## Rattus norvegicus Ldha L-lactate dehydrogenase A chain

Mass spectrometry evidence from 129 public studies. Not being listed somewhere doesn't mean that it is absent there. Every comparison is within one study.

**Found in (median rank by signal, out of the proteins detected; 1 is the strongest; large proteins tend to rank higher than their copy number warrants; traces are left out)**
* heart primordium [#8 of 7200 (1 study)]
* PC12 cells [#6 of 3600 (3 studies, 1 to 860)]
* cultured neuronal cells [#10 of 6300 (1 study)]
* primitive heart tube [#11 of 7100 (1 study)]
* C6 cells [#6 of 1100 (2 studies, 4 to 8)]
* RCS cells [#17 of 3400 (1 study)]
* right atrium [#25 of 5700 (1 study)]
* left atrium [#25 of 5600 (1 study)]
* left ventricle [#29 of 5400 (1 study)]
* skeletal muscle [#20 of 2600 (2 studies, 12 to 29)]
* thymus [#28 of 3800 (1 study)]
* primary hepatocytes [#21 of 2200 (1 study)]
* liver [#26 of 3300 (13 studies, middle half 16 to 43)]
* astrocytes [#22 of 2200 (2 studies, 10 to 34)]
* cardiac fibroblasts [#28 of 2800 (1 study)]
* plantaris muscle [#19 of 1100 (1 study)]
* tibialis anterior muscle [#16 of 640 (1 study)]
* right ventricle [#36 of 3200 (2 studies, 27 to 45)]
* NR8383 cells [#39 of 3700 (2 studies, 19 to 59)]
* cardiomyocytes [#37 of 3000 (3 studies, 11 to 47)]
* gastrocnemius muscle [#14 of 400 (1 study)]
* trigeminal ganglion [#50 of 4800 (1 study)]
* retina [#16 of 520 (2 studies, 9 to 24)]
* muscle [#28 of 1400 (1 study)]
* ovary [#37 of 2400 (1 study)]
* medial amygdala [#52 of 4500 (1 study)]
* cochlea [#36 of 2000 (1 study)]
* lateral septum [#51 of 3800 (1 study)]
* Sertoli cells [#57 of 4400 (1 study)]
* cortical neurons [#51 of 3300 (2 studies, 39 to 63)]
* submandibular gland [#66 of 4700 (1 study)]
* heart [#45 of 2100 (13 studies, middle half 40 to 70)]
* brain [#57 of 3000 (8 studies, middle half 43 to 100)]
* cerebral cortex [#67 of 3900 (1 study)]
* neurointermediate lobe of pituitary [#92 of 7400 (2 studies, 74 to 110)]
* lung [#80 of 5100 (3 studies, 33 to 87)]
* heart ventricle [#52 of 2100 (1 study)]
* oligodendrocyte precursor cells [#66 of 3400 (1 study)]
* liver microtissues [#34 of 880 (1 study)]
* nucleus accumbens [#88 of 5900 (2 studies, 27 to 150)]
* heart left ventricle [#66 of 3000 (6 studies, 17 to 340)]
* neocortex [#76 of 3300 (1 study)]
* hippocampus [#85 of 4000 (11 studies, middle half 59 to 160)]
* cardiomyocyte-neuron co-culture [#67 of 2500 (1 study)]
* colon [#60 of 1800 (1 study)]
* NR8383 macrophages [#53 of 1300 (1 study)]
* frontal cortex [#120 of 5800 (2 studies, 82 to 150)]
* spleen [#85 of 2600 (1 study)]
* spermatids [#130 of 4200 (1 study)]
* testis [#120 of 3000 (4 studies, 35 to 240)]
* cerebellum molecular layer [#160 of 5100 (1 study)]
* cerebellar white matter [#160 of 4900 (1 study)]
* spermatocytes [#160 of 4300 (1 study)]
* skin [#67 of 780 (1 study)]
* atrial cardiomyocytes [#190 of 4400 (1 study)]
* spinal cord [#230 of 5500 (4 studies, 95 to 410)]
* biotube graft [#120 of 1600 (1 study)]
* kidney [#210 of 4000 (6 studies, 72 to 350)]
* medial prefrontal cortex [#240 of 4500 (1 study)]
* bronchoalveolar lavage fluid [#78 of 470 (1 study)]
* R28 cells [#260 of 4200 (1 study)]
* glomerulus [#330 of 6200 (1 study)]
* kidney tubules [#320 of 5900 (1 study)]
* bone marrow mesenchymal stromal cells [#500 of 7300 (1 study)]
* visual cortex [#300 of 1900 (1 study)]
* blood [#270 of 1400 (1 study)]
* spinal dorsal horn [#320 of 1700 (1 study)]
* periodontal ligament [#120 of 190 (1 study)]
* urine [#390 of 1900 (1 study)]
* cerebrospinal fluid [#290 of 730 (2 studies, 190 to 390)]
* prostate [#800 of 3900 (1 study)]
* ependymal cells [#550 of 1100 (1 study)]

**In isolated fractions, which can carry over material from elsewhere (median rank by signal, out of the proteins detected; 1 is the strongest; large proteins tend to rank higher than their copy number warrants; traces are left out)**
* PC12 cells, culture medium [#7 of 1600 (2 studies, 3 to 11)]
* neonatal ventricular myocytes, culture medium [#6 of 620 (1 study)]
* primary hepatocytes, culture medium [#14 of 720 (1 study)]
* cultured neuronal cells, culture medium [#29 of 2900 (1 study)]
* C6 cells, culture medium [#16 of 630 (1 study)]
* NR8383 macrophages, culture medium [#17 of 540 (1 study)]
* NR8383 cells, culture medium [#18 of 450 (1 study)]
* hippocampus, synaptosomes [#40 of 2100 (1 study)]
* cultured neurons, membranes [#78 of 2300 (1 study)]
* hippocampus, synaptoneurosomes [#110 of 3800 (1 study)]
* striatum, membranes [#96 of 2400 (1 study)]
* brain, synaptic vesicles [#100 of 2300 (2 studies, 81 to 120)]
* liver, microsomes [#190 of 5400 (1 study)]
* frontal cortex, synaptosomes [#240 of 6700 (1 study)]
* spermatids, manchette [#140 of 1700 (1 study)]
* kidney, mitochondria [#100 of 810 (1 study)]
* right ventricle, mitochondria [#200 of 2500 (1 study)]
* heart, mitochondria [#140 of 790 (1 study)]
* forebrain, nucleus [#170 of 850 (1 study)]
* outer renal cortex, depleted of abundant proteins [#250 of 1500 (1 study)]
* juxtamedullary renal cortex, depleted of abundant proteins [#270 of 1500 (1 study)]
* L6 myoblasts, membranes [#640 of 6200 (1 study)]
* cardiomyocytes, membranes and myofilaments [#350 of 1500 (1 study)]

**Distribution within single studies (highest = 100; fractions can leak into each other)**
* skeletal muscle 100, heart 24, liver 21, brain 12, down to testis 4
* skeletal muscle 100, lung 9, kidney 6, testis 3
* liver 100, brain 33, testis 22, kidney 19

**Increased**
* membrane-enriched fraction of rat L6 myoblast cell line differentiated into myotubes | 7-day myotubes vs undifferentiated myoblasts | 1.8× (n=3)
* liver of adult female Wistar rats | pregnancy (day 18 of gestation) vs non-pregnant | 1.7× (n=7)
* liver of rats | ZSF1 obese HFpEF vs WKY control | 2.3× (n=5)
* primary oligodendrocyte precursor cells from neonatal rat cortex, differentiated in culture | 6 days of differentiation vs undifferentiated | 2.6× (n=2)

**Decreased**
* liver of male Sprague-Dawley rats | pork protein diet vs casein diet | 2.2× (n=10)
* neonatal rat ventricular myocytes in culture | Tbx18 transduction vs GFP transduction | 1.8× (n=5)

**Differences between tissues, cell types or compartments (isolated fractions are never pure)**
* Rattus norvegicus | brain vs liver | 2.7× lower (n=3)
* Rattus norvegicus | C6 glioma cells vs astrocytes | 1.6× higher (n=11)
* Rattus norvegicus | cardiac fibroblasts vs cardiomyocytes | 2.3× lower (n=3)
* Rattus norvegicus | kidney vs liver | 5.2× lower (n=3)
* heart tissue of rats | left atrium vs left ventricle | 1.5× lower (n=3)
* heart tissue of rats | right atrium vs right ventricle | 1.6× lower (n=3)
* Rattus norvegicus | skeletal muscle vs heart | 5× higher (n=8, technical repeats)
* Rattus norvegicus | leg muscle vs kidney | 18× higher (n=4)
* Rattus norvegicus | testis vs liver, both fresh frozen | 7× lower (n=4)
* Rattus norvegicus | testis vs kidney | 1.7× lower (n=4)
* Rattus norvegicus | testis vs liver | 4× lower (n=3)